Mus musculus P01670, Ig kappa chain V-III region PC 6684

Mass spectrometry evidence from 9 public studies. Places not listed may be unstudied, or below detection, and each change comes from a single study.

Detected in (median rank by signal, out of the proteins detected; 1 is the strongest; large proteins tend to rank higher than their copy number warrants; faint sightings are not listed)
heart  rank 2800 of 4400 (2 studies, 2700 to 2900)
lung tumor  rank 3000 of 4400 (1 study)
liver  rank 4300 of 7300 (3 studies, 4100 to 4400)

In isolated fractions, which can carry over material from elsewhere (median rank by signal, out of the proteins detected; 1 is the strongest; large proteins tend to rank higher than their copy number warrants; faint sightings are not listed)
blood serum, extracellular vesicles (Mus musculus with Leishmania infantum)  rank 56 of 280 (1 study)

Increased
serum of adult male DBA/2 mice; malaria-associated ARDS at 7 days post-infection vs uninfected control: 4.9x (n=4)
serum of adult male DBA/2 mice; malaria-associated ARDS at 9 days post-infection vs uninfected control: 18x (n=4)
DTT/ACN-treated serum of adult male DBA/2 mice; malaria-associated ARDS at 7 days post-infection vs uninfected control: 5.2x (n=4)
DTT/ACN-treated serum of adult male DBA/2 mice; malaria-associated ARDS at 9 days post-infection vs uninfected control: 23x (n=4)

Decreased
B cells purified from lymph nodes of adult C57BL/6 mice; anti-CD40 + IL-4 (40 h) vs naive: 1.5x (n=3)
B cells purified from lymph nodes of adult C57BL/6 mice; anti-IgM + anti-CD40 (40 h) vs naive: 1.7x (n=3)
B cells purified from lymph nodes of adult C57BL/6 mice; anti-IgM + anti-CD40 + IL-4 (40 h) vs naive: 2.7x (n=3)
B cells purified from lymph nodes of adult C57BL/6 mice; anti-IgM + IL-4 (40 h) vs naive: 2.7x (n=3)